# Alpha-2-HS-glycoprotein (AHSG) in Macaca mulatta

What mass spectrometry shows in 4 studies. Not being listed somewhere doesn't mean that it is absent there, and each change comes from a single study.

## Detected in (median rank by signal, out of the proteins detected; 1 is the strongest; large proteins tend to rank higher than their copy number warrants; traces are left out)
• cerebrospinal fluid — rank 33 of 750 (1 study)
• seminal plasma — rank 240 of 1600 (1 study)

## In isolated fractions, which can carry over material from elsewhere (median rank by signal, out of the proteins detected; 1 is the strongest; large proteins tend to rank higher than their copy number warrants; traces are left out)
• blood plasma, depleted of abundant proteins — rank 16 of 300 (1 study)
• amniotic fluid, depleted of abundant proteins — rank 40 of 1300 (1 study)